**Proteome of engineered Escherichia coli K-12 carrying a synthetic glycerol pathway, grown on glucose minimal medium [1-299 of 1495]**

Escherichia coli K-12 MG1655 strains lacking glycerol kinase (glpK) carried a plasmid with yeast enzymes that divert the glycolytic intermediate dihydroxyacetone phosphate into glycerol, under an arabinose-inducible pBAD promoter. Cells were grown in shake flasks on M9 glucose minimal medium at different arabinose induction levels and over time after induction, and whole-cell lysates were analysed. The set also includes a strain lacking the transcription factor Cra, which switches expression between glycolytic and gluconeogenic enzymes, and a strain whose pathway promoter carries an added Cra-binding site.

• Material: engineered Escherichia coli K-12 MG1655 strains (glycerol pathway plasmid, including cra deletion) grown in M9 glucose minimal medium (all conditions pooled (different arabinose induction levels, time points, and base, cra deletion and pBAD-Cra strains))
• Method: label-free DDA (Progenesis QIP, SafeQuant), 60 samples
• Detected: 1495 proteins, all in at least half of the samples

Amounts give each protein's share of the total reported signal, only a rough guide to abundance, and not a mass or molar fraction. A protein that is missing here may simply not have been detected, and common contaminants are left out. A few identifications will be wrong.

Elongation factor Tu 1 (tufA) [P0CE47]: 6.1%; Outer membrane protein A (ompA) [P0A910]: 4%; Glyceraldehyde-3-phosphate dehydrogenase A (gapA) [P0A9B2]: 2.6%; 5-methyltetrahydropteroyltriglutamate--homocysteine methyltransferase (metE) [P25665]: 2.4%; Chaperone protein DnaK (dnaK) [P0A6Y8]: 2.3%; Chaperonin GroEL (groEL) [P0A6F5]: 2.1%; Major outer membrane lipoprotein Lpp (lpp) [P69776]: 1.5%; Elongation factor G (fusA) [P0A6M8]: 1.5%; Outer membrane porin C (ompC) [P06996]: 1.3%; Outer membrane porin F (ompF) [P02931]: 1.3%; Enolase (eno) [P0A6P9]: 1.2%; Small ribosomal subunit protein bS1 (rpsA) [P0AG67]: 1.1%; Ketol-acid reductoisomerase (NADP(+)) (ilvC) [P05793]: 0.98%; Cysteine synthase A (cysK) [P0ABK5]: 0.96%; Isocitrate dehydrogenase [NADP] (icd) [P08200]: 0.95%; Large ribosomal subunit protein uL2 (rplB) [P60422]: 0.91%; Leu/Ile/Val-binding protein (livJ) [P0AD96]: 0.89%; Large ribosomal subunit protein uL1 (rplA) [P0A7L0]: 0.85%; Elongation factor Ts (tsf) [P0A6P1]: 0.77%; Protease 7 (ompT) [P09169]: 0.75%; Phosphoenolpyruvate-protein phosphotransferase (ptsI) [P08839]: 0.73%; Small ribosomal subunit protein uS5 (rpsE) [P0A7W1]: 0.72%; Bifunctional aldehyde-alcohol dehydrogenase AdhE (adhE) [P0A9Q7]: 0.65%; ATP synthase subunit beta (atpD) [P0ABB4]: 0.64%; Small ribosomal subunit protein uS4 (rpsD) [P0A7V8]: 0.63%; Trigger factor (tig) [P0A850]: 0.63%; Isocitrate lyase (aceA) [P0A9G6]: 0.6%; Exoribonuclease 2 (rnb) [P30850]: 0.59%.
Large ribosomal subunit protein bL9 (rplI) [P0A7R1]: 0.59%; D-3-phosphoglycerate dehydrogenase (serA) [P0A9T0]: 0.58%; Glutamate synthase [NADPH] large chain (gltB) [P09831]: 0.57%; Small ribosomal subunit protein uS7 (rpsG) [P02359]: 0.55%; Large ribosomal subunit protein uL6 (rplF) [P0AG55]: 0.55%; Small ribosomal subunit protein uS2 (rpsB) [P0A7V0]: 0.54%; Small ribosomal subunit protein uS3 (rpsC) [P0A7V3]: 0.54%; Phosphoglycerate kinase (pgk) [P0A799]: 0.54%; Large ribosomal subunit protein uL10 (rplJ) [P0A7J3]: 0.53%; Large ribosomal subunit protein uL5 (rplE) [P62399]: 0.53%; Serine hydroxymethyltransferase (glyA) [P0A825]: 0.51%; Large ribosomal subunit protein uL3 (rplC) [P60438]: 0.5%; Aconitate hydratase B (acnB) [P36683]: 0.5%; 6-phosphogluconate dehydrogenase, decarboxylating (gnd) [P00350]: 0.49%; ATP synthase subunit alpha (atpA) [P0ABB0]: 0.49%; DNA-directed RNA polymerase subunit beta (rpoB) [P0A8V2]: 0.49%; Pyruvate dehydrogenase E1 component (aceE) [P0AFG8]: 0.49%; Small ribosomal subunit protein uS13 (rpsM) [P0A7S9]: 0.48%; Large ribosomal subunit protein uL24 (rplX) [P60624]: 0.47%; Malate dehydrogenase (mdh) [P61889]: 0.47%; DNA-directed RNA polymerase subunit beta' (rpoC) [P0A8T7]: 0.46%; Dihydrolipoyl dehydrogenase (lpdA) [P0A9P0]: 0.45%; Large ribosomal subunit protein bL19 (rplS) [P0A7K6]: 0.45%; Carbamoyl phosphate synthase large chain (carB) [P00968]: 0.44%; Periplasmic oligopeptide-binding protein OppA (oppA) [P23843]: 0.41%; Dihydrolipoyllysine-residue acetyltransferase component of pyruvate dehydrogenase complex (aceF) [P06959]: 0.4%; NADP-specific glutamate dehydrogenase (gdhA) [P00370]: 0.4%; Cold shock-like protein CspC (cspC) [P0A9Y6]: 0.39%.
Argininosuccinate synthase (argG) [P0A6E4]: 0.38%; Pyruvate kinase I (pykF) [P0AD61]: 0.38%; Aspartate carbamoyltransferase catalytic subunit (pyrB) [P0A786]: 0.38%; Small ribosomal subunit protein uS10 (rpsJ) [P0A7R5]: 0.38%; Large ribosomal subunit protein uL13 (rplM) [P0AA10]: 0.37%; Thiol peroxidase (tpx) [P0A862]: 0.37%; Large ribosomal subunit protein uL14 (rplN) [P0ADY3]: 0.37%; Chaperone protein HtpG (htpG) [P0A6Z3]: 0.37%; DNA-binding protein HU-alpha (hupA) [P0ACF0]: 0.35%; Large ribosomal subunit protein uL11 (rplK) [P0A7J7]: 0.35%; Phosphoenolpyruvate carboxylase (ppc) [P00864]: 0.35%; Large ribosomal subunit protein uL22 (rplV) [P61175]: 0.35%; Co-chaperonin GroES (groES) [P0A6F9]: 0.34%; Large ribosomal subunit protein uL4 (rplD) [P60723]: 0.34%; Large ribosomal subunit protein uL15 (rplO) [P02413]: 0.34%; Small ribosomal subunit protein uS11 (rpsK) [P0A7R9]: 0.33%; Small ribosomal subunit protein uS9 (rpsI) [P0A7X3]: 0.32%; Chaperone protein ClpB (clpB) [P63284]: 0.32%; Cysteine desulfurase IscS (iscS) [P0A6B7]: 0.32%; Small ribosomal subunit protein bS16 (rpsP) [P0A7T3]: 0.31%; Formate acetyltransferase 1 (pflB) [P09373]: 0.31%; Large ribosomal subunit protein uL18 (rplR) [P0C018]: 0.31%; Aspartate aminotransferase (aspC) [P00509]: 0.31%; Superoxide dismutase [Mn] (sodA) [P00448]: 0.31%; Citrate synthase (gltA) [P0ABH7]: 0.31%; Transaldolase B (talB) [P0A870]: 0.3%; Antigen 43 (flu) [P39180]: 0.3%; Phosphocarrier protein HPr (ptsH) [P0AA04]: 0.3%.
DNA-directed RNA polymerase subunit alpha (rpoA) [P0A7Z4]: 0.3%; Inosine-5'-monophosphate dehydrogenase (guaB) [P0ADG7]: 0.29%; Bifunctional aspartokinase/homoserine dehydrogenase 1 (thrA) [P00561]: 0.29%; Fructose-bisphosphate aldolase class 2 (fbaA) [P0AB71]: 0.28%; L-cystine-binding protein TcyJ (tcyJ) [P0AEM9]: 0.28%; Phosphoserine aminotransferase (serC) [P23721]: 0.27%; DNA-binding protein H-NS (hns) [P0ACF8]: 0.27%; 2,3-bisphosphoglycerate-dependent phosphoglycerate mutase (gpmA) [P62707]: 0.27%; Succinate--CoA ligase [ADP-forming] subunit beta (sucC) [P0A836]: 0.26%; 3-isopropylmalate dehydratase large subunit (leuC) [P0A6A6]: 0.26%; Small ribosomal subunit protein uS12 (rpsL) [P0A7S3]: 0.25%; Small ribosomal subunit protein bS6 (rpsF) [P02358]: 0.25%; Dihydrolipoyllysine-residue succinyltransferase component of 2-oxoglutarate dehydrogenase complex (sucB) [P0AFG6]: 0.25%; Glutamate synthase [NADPH] small chain (gltD) [P09832]: 0.25%; Polyribonucleotide nucleotidyltransferase (pnp) [P05055]: 0.25%; Enoyl-[acyl-carrier-protein] reductase [NADH] FabI (fabI) [P0AEK4]: 0.25%; 2,3,4,5-tetrahydropyridine-2,6-dicarboxylate N-succinyltransferase (dapD) [P0A9D8]: 0.24%; Alkyl hydroperoxide reductase C (ahpC) [P0AE08]: 0.24%; S-adenosylmethionine synthase (metK) [P0A817]: 0.22%; Glutamine synthetase (glnA) [P0A9C5]: 0.22%; Small ribosomal subunit protein uS8 (rpsH) [P0A7W7]: 0.22%; Dipeptide-binding protein (dppA) [P23847]: 0.22%; 2-isopropylmalate synthase (leuA) [P09151]: 0.22%; Aspartate-semialdehyde dehydrogenase (asd) [P0A9Q9]: 0.22%; Asparagine--tRNA ligase (asnS) [P0A8M0]: 0.22%; Small ribosomal subunit protein uS19 (rpsS) [P0A7U3]: 0.21%; Alanine--tRNA ligase (alaS) [P00957]: 0.21%; Malate synthase A (aceB) [P08997]: 0.21%.
Cold shock-like protein CspE (cspE) [P0A972]: 0.21%; Large ribosomal subunit protein bL17 (rplQ) [P0AG44]: 0.21%; Small ribosomal subunit protein bS21 (rpsU) [P68679]: 0.2%; Transketolase 1 (tktA) [P27302]: 0.2%; Phospho-2-dehydro-3-deoxyheptonate aldolase, Phe-sensitive (aroG) [P0AB91]: 0.2%; 3-isopropylmalate dehydrogenase (leuB) [P30125]: 0.2%; Large ribosomal subunit protein bL25 (rplY) [P68919]: 0.19%; 2-oxoglutarate dehydrogenase E1 component (sucA) [P0AFG3]: 0.19%; Isoleucine--tRNA ligase (ileS) [P00956]: 0.19%; Translation initiation factor IF-2 (infB) [P0A705]: 0.19%; Uracil phosphoribosyltransferase (upp) [P0A8F0]: 0.19%; Adenylosuccinate synthetase (purA) [P0A7D4]: 0.19%; Phosphoribosylformylglycinamidine synthase (purL) [P15254]: 0.19%; Transcription termination factor Rho (rho) [P0AG30]: 0.18%; Cell division protein FtsZ (ftsZ) [P0A9A6]: 0.18%; DNA protection during starvation protein (dps) [P0ABT2]: 0.18%; Small ribosomal subunit protein uS15 (rpsO) [P0ADZ4]: 0.18%; ATP-dependent protease ATPase subunit HslU (hslU) [P0A6H5]: 0.18%; Succinate--CoA ligase [ADP-forming] subunit alpha (sucD) [P0AGE9]: 0.18%; ABC transporter arginine-binding protein 1 (artJ) [P30860]: 0.17%; Large ribosomal subunit protein uL29 (rpmC) [P0A7M6]: 0.17%; Small ribosomal subunit protein bS20 (rpsT) [P0A7U7]: 0.16%; Chaperone protein Skp (skp) [P0AEU7]: 0.16%; Large ribosomal subunit protein bL21 (rplU) [P0AG48]: 0.16%; Lon protease (lon) [P0A9M0]: 0.16%; Large ribosomal subunit protein bL31 (rpmE) [P0A7M9]: 0.16%; GMP synthase [glutamine-hydrolyzing] (guaA) [P04079]: 0.16%; Phosphoribosylaminoimidazole-succinocarboxamide synthase (purC) [P0A7D7]: 0.15%.
Phenylalanine--tRNA ligase beta subunit (pheT) [P07395]: 0.15%; Leucine--tRNA ligase (leuS) [P07813]: 0.15%; PTS system glucose-specific EIIA component (crr) [P69783]: 0.15%; DNA-binding protein HU-beta (hupB) [P0ACF4]: 0.15%; Glucose-6-phosphate isomerase (pgi) [P0A6T1]: 0.15%; Aspartate carbamoyltransferase regulatory chain (pyrI) [P0A7F3]: 0.15%; Transcription termination/antitermination protein NusA (nusA) [P0AFF6]: 0.15%; Proline--tRNA ligase (proS) [P16659]: 0.14%; 3-oxoacyl-[acyl-carrier-protein] reductase FabG (fabG) [P0AEK2]: 0.14%; Histidine-binding periplasmic protein (hisJ) [P0AEU0]: 0.14%; Glycine--tRNA ligase beta subunit (glyS) [P00961]: 0.14%; DNA-binding protein StpA (stpA) [P0ACG1]: 0.14%; 2,3-bisphosphoglycerate-independent phosphoglycerate mutase (gpmI) [P37689]: 0.14%; Succinate dehydrogenase flavoprotein subunit (sdhA) [P0AC41]: 0.14%; Large ribosomal subunit protein bL20 (rplT) [P0A7L3]: 0.14%; Ribosome-recycling factor (frr) [P0A805]: 0.14%; Outer membrane protein assembly factor BamA (bamA) [P0A940]: 0.14%; Methionine--tRNA ligase (metG) [P00959]: 0.13%; Sulfite reductase [NADPH] flavoprotein alpha-component (cysJ) [P38038]: 0.13%; Bifunctional purine biosynthesis protein PurH (purH) [P15639]: 0.13%; Carbamoyl phosphate synthase small chain (carA) [P0A6F1]: 0.13%; Ribonuclease E (rne) [P21513]: 0.13%; Lactaldehyde dehydrogenase (aldA) [P25553]: 0.13%; ATP-dependent zinc metalloprotease FtsH (ftsH) [P0AAI3]: 0.12%; Large ribosomal subunit protein bL32 (rpmF) [P0A7N4]: 0.12%; Peptidoglycan-associated lipoprotein (pal) [P0A912]: 0.12%; Outer membrane protein TolC (tolC) [P02930]: 0.12%; Translation initiation factor IF-3 (infC) [P0A707]: 0.12%.
GTP-binding protein TypA/BipA (typA) [P32132]: 0.12%; Adenylate kinase (adk) [P69441]: 0.12%; 3-oxoacyl-[acyl-carrier-protein] synthase 1 (fabB) [P0A953]: 0.12%; Small ribosomal subunit protein bS18 (rpsR) [P0A7T7]: 0.12%; Lysine--tRNA ligase (lysS) [P0A8N3]: 0.12%; Leucine-responsive regulatory protein (lrp) [P0ACJ0]: 0.12%; Large ribosomal subunit protein bL27 (rpmA) [P0A7L8]: 0.12%; ATP synthase subunit b (atpF) [P0ABA0]: 0.12%; Osmotically-inducible protein Y (osmY) [P0AFH8]: 0.12%; Macrodomain Ori protein (maoP) [P0ADN2]: 0.12%; Outer membrane protein X (ompX) [P0A917]: 0.12%; Large ribosomal subunit protein uL16 (rplP) [P0ADY7]: 0.11%; PTS system mannose-specific EIIAB component (manX) [P69797]: 0.11%; Cell shape-determining protein MreB (mreB) [P0A9X4]: 0.11%; Triosephosphate isomerase (tpiA) [P0A858]: 0.11%; Adenylosuccinate lyase (purB) [P0AB89]: 0.11%; Outer membrane lipoprotein SlyB (slyB) [P0A905]: 0.11%; Sulfite reductase [NADPH] hemoprotein beta-component (cysI) [P17846]: 0.11%; Peptidyl-prolyl cis-trans isomerase B (ppiB) [P23869]: 0.11%; Glutamine-binding periplasmic protein (glnH) [P0AEQ3]: 0.11%; Large ribosomal subunit protein uL30 (rpmD) [P0AG51]: 0.11%; ATP-dependent Clp protease ATP-binding subunit ClpX (clpX) [P0A6H1]: 0.1%; Ribose-phosphate pyrophosphokinase (prs) [P0A717]: 0.1%; Phenylalanine--tRNA ligase alpha subunit (pheS) [P08312]: 0.1%; NAD(P) transhydrogenase subunit alpha (pntA) [P07001]: 0.1%; Small ribosomal subunit protein uS14 (rpsN) [P0AG59]: 0.1%; Nucleotide-binding protein YajQ (yajQ) [P0A8E7]: 0.1%; Thiosulfate-binding protein (cysP) [P16700]: 0.1%.
L-arabinose isomerase (araA) [P08202]: 0.099%; Valine--tRNA ligase (valS) [P07118]: 0.099%; Glutamate--tRNA ligase (gltX) [P04805]: 0.099%; Large ribosomal subunit protein bL33 (rpmG) [P0A7N9]: 0.097%; Leucine-specific-binding protein (livK) [P04816]: 0.096%; Threonine synthase (thrC) [P00934]: 0.096%; DNA-binding transcriptional dual regulator CRP (crp) [P0ACJ8]: 0.096%; Protein YdgH (ydgH) [P76177]: 0.095%; Serine--tRNA ligase (serS) [P0A8L1]: 0.094%; Periplasmic serine endoprotease DegP (degP) [P0C0V0]: 0.093%; Catalase-peroxidase (katG) [P13029]: 0.091%; Protein GrpE (grpE) [P09372]: 0.091%; ATP phosphoribosyltransferase (hisG) [P60757]: 0.091%; ATP synthase gamma chain (atpG) [P0ABA6]: 0.091%; Histidine biosynthesis bifunctional protein HisB (hisB) [P06987]: 0.091%; Aspartate--tRNA ligase (aspS) [P21889]: 0.09%; 3-hydroxydecanoyl-[acyl-carrier-protein] dehydratase (fabA) [P0A6Q3]: 0.09%; GTP cyclohydrolase 1 (folE) [P0A6T5]: 0.09%; RNA-binding protein Hfq (hfq) [P0A6X3]: 0.089%; Tyrosine--tRNA ligase (tyrS) [P0AGJ9]: 0.089%; Integration host factor subunit beta (ihfB) [P0A6Y1]: 0.089%; Tryptophan synthase beta chain (trpB) [P0A879]: 0.088%; NAD(P)H dehydrogenase (quinone) (wrbA) [P0A8G6]: 0.086%; Cytochrome bo(3) ubiquinol oxidase subunit 2 (cyoA) [P0ABJ1]: 0.085%; Nucleoside diphosphate kinase (ndk) [P0A763]: 0.084%; Pyruvate kinase II (pykA) [P21599]: 0.084%; Acetylornithine/succinyldiaminopimelate aminotransferase (argD) [P18335]: 0.083%; Protein RecA (recA) [P0A7G6]: 0.083%.
Peptidase B (pepB) [P37095]: 0.082%; ADP-L-glycero-D-manno-heptose-6-epimerase (hldD) [P67910]: 0.082%; Small ribosomal subunit protein uS17 (rpsQ) [P0AG63]: 0.081%; Sulfate adenylyltransferase subunit 1 (cysN) [P23845]: 0.08%; Multidrug efflux pump subunit AcrA (acrA) [P0AE06]: 0.079%; Pole-localizer protein TmaR (tmaR) [P0A8M6]: 0.078%; Osmotically-inducible putative lipoprotein OsmE (osmE) [P0ADB1]: 0.078%; RNA polymerase-binding transcription factor DksA (dksA) [P0ABS1]: 0.077%; Transcription termination/antitermination protein NusG (nusG) [P0AFG0]: 0.076%; PTS system glucose-specific EIICB component (ptsG) [P69786]: 0.075%; Energy-dependent translational throttle protein EttA (ettA) [P0A9W3]: 0.075%; Alkyl hydroperoxide reductase subunit F (ahpF) [P35340]: 0.074%; Glutamine--fructose-6-phosphate aminotransferase [isomerizing] (glmS) [P17169]: 0.073%; Cation efflux system protein CusB (cusB) [P77239]: 0.073%; RNA chaperone ProQ (proQ) [P45577]: 0.073%; Large ribosomal subunit protein bL28 (rpmB) [P0A7M2]: 0.072%; Modulator of FtsH protease HflK (hflK) [P0ABC7]: 0.071%; ATP-dependent 6-phosphofructokinase isozyme 1 (pfkA) [P0A796]: 0.071%; NH(3)-dependent NAD(+) synthetase (nadE) [P18843]: 0.07%; FKBP-type peptidyl-prolyl cis-trans isomerase FkpA (fkpA) [P45523]: 0.068%; Dihydroorotase (pyrC) [P05020]: 0.067%; NAD(P) transhydrogenase subunit beta (pntB) [P0AB67]: 0.067%; D-tagatose-1,6-bisphosphate aldolase subunit GatY (gatY) [P0C8J6]: 0.067%; Argininosuccinate lyase (argH) [P11447]: 0.066%; UTP--glucose-1-phosphate uridylyltransferase (galF) [P0AAB6]: 0.066%; D-methionine-binding lipoprotein MetQ (metQ) [P28635]: 0.066%; Aerobic respiration control protein ArcA (arcA) [P0A9Q1]: 0.065%; Ornithine carbamoyltransferase subunit I (argI) [P04391]: 0.064%.
Protein translocase subunit SecA (secA) [P10408]: 0.064%; PhoH-like protein (ybeZ) [P0A9K3]: 0.064%; Glutamate/aspartate import solute-binding protein (gltI) [P37902]: 0.064%; Cation efflux system protein CusC (cusC) [P77211]: 0.063%; Lysine/arginine/ornithine-binding periplasmic protein (argT) [P09551]: 0.063%; Periplasmic chaperone PpiD (ppiD) [P0ADY1]: 0.063%; Threonine--tRNA ligase (thrS) [P0A8M3]: 0.063%; Carbonic anhydrase 2 (can) [P61517]: 0.062%; 5,10-methylenetetrahydrofolate reductase (metF) [P0AEZ1]: 0.061%; Phosphate acetyltransferase (pta) [P0A9M8]: 0.061%; Glucose-6-phosphate 1-dehydrogenase (zwf) [P0AC53]: 0.061%; Chaperone protein DnaJ (dnaJ) [P08622]: 0.06%; Glutamine--tRNA ligase (glnS) [P00962]: 0.06%; D-allose import ATP-binding protein AlsA (alsA) [P32721]: 0.059%; Elongation factor P (efp) [P0A6N4]: 0.059%; 3-oxoacyl-[acyl-carrier-protein] synthase 2 (fabF) [P0AAI5]: 0.059%; Fructose-bisphosphate aldolase class 1 (fbaB) [P0A991]: 0.059%; Sec translocon accessory complex subunit YajC (yajC) [P0ADZ7]: 0.058%; Glucans biosynthesis protein G (mdoG) [P33136]: 0.058%; Tryptophan--tRNA ligase (trpS) [P00954]: 0.058%; Aminopeptidase N (pepN) [P04825]: 0.057%; L-cystine transporter TcyP (tcyP) [P77529]: 0.057%; Translation initiation factor IF-1 (infA) [P69222]: 0.057%; Chaperone SurA (surA) [P0ABZ6]: 0.057%; D-alanyl-D-alanine carboxypeptidase DacA (dacA) [P0AEB2]: 0.056%; Uncharacterized protein YqjD (yqjD) [P64581]: 0.055%; UDP-galactopyranose mutase (glf) [P37747]: 0.055%; Outer membrane protein assembly factor BamC (bamC) [P0A903]: 0.054%.
UTP--glucose-1-phosphate uridylyltransferase (galU) [P0AEP3]: 0.054%; Amidophosphoribosyltransferase (purF) [P0AG16]: 0.054%; LPS-assembly protein LptD (lptD) [P31554]: 0.054%; Integration host factor subunit alpha (ihfA) [P0A6X7]: 0.054%; Peptide chain release factor RF2 (prfB) [P07012]: 0.053%; CTP synthase (pyrG) [P0A7E5]: 0.053%; Chain length determinant protein (wzzB) [P76372]: 0.053%; Tol-Pal system protein TolB (tolB) [P0A855]: 0.053%; Phosphoglucosamine mutase (glmM) [P31120]: 0.052%; 2-dehydro-3-deoxyphosphooctonate aldolase (kdsA) [P0A715]: 0.052%; Histidine--tRNA ligase (hisS) [P60906]: 0.052%; Maltose/maltodextrin-binding periplasmic protein (malE) [P0AEX9]: 0.052%; NADP-dependent 3-hydroxy acid dehydrogenase YdfG (ydfG) [P39831]: 0.051%; DNA gyrase subunit A (gyrA) [P0AES4]: 0.051%; Septum site-determining protein MinD (minD) [P0AEZ3]: 0.051%; Asparagine synthetase B [glutamine-hydrolyzing] (asnB) [P22106]: 0.051%; NADH-quinone oxidoreductase subunit G (nuoG) [P33602]: 0.05%; D-tagatose-1,6-bisphosphate aldolase subunit GatZ (gatZ) [P0C8J8]: 0.05%; Cell division protein DamX (damX) [P11557]: 0.05%.

The most abundant proteins are what a growing E. coli cell is known to be built from: translation elongation factors Tu, G and Ts, ribosomal proteins, the chaperones DnaK, GroEL and trigger factor, and the major outer membrane proteins OmpA, Lpp, OmpC and OmpF. Glycolytic enzymes such as GapA, enolase and phosphoglycerate kinase also rank high, consistent with growth on glucose. The high rank of methionine synthase MetE and amino acid biosynthesis enzymes such as IlvC, CysK and SerA fits growth in a minimal medium without added amino acids.